stip-1 Septin and tuftelin-interacting protein 1 homolog, Caenorhabditis elegans

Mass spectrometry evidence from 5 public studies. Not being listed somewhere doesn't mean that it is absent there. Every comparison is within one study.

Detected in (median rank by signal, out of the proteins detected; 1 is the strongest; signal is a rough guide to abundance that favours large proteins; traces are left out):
- young adult; #2700 of 5400 (1 study)

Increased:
- whole adult C. elegans worms; day 5 vs day 1 of adulthood, wild type: 19× (n=4)
- whole adult Caenorhabditis elegans worms fed E. coli HT115; tif-1A RNAi vs control RNAi at adult day 12: 3× (n=5)

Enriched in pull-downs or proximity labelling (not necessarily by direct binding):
- anti-GFP nanobody pull-downs from embryo extracts of C. elegans expressing GFP-3xFLAG-CMTR-1; GFP-CMTR-1 pull-down vs control beads: quantified only in GFP-CMTR-1 IP (n=4)
- streptavidin pull-downs of biotinylated proteins from whole Caenorhabditis elegans animals; DAF-16::TurboID pull-down in daf-2(e1370) vs control line pull-down: 46× (n=3)